== d1054.10, DUF1525 domain-containing protein in Caenorhabditis elegans ==

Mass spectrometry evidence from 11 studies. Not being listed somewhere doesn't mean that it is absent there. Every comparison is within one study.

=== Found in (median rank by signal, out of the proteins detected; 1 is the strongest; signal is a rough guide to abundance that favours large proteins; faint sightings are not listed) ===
whole worm — #40 of 1400 (1 study)
whole body — #380 of 5200 (5 studies, 340 to 2600)
whole animal — #790 of 4700 (2 studies, 660 to 930)
gravid adult — #720 of 3400 (1 study)

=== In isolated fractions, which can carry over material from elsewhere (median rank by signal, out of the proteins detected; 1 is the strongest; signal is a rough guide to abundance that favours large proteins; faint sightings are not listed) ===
whole animal, insoluble fraction — #420 of 3900 (1 study)
whole animal, polysomes — #620 of 2900 (1 study)

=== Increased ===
insoluble protein aggregates from Caenorhabditis elegans | day 6 vs day 0, wild type | 7× (n=3)
whole day 5 adult Caenorhabditis elegans worms | rpn-6 RNAi vs empty vector RNAi | quantified only in rpn-6 RNAi (n=3)

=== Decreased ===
whole adult wild-type Caenorhabditis elegans worms | 15 °C vs 20 °C, both vehicle control (HCl) | 2.4× (n=4)